## cpr2 – Peptidyl-prolyl cis-trans isomerase B, Neurospora crassa

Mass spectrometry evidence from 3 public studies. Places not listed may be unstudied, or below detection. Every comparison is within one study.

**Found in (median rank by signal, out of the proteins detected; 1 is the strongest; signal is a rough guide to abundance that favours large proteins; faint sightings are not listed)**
  cultured cells | rank 290 of 3200 (2 studies, 220 to 350)
  mycelium | rank 550 of 3600 (1 study)
  conidia | rank 860 of 3600 (1 study)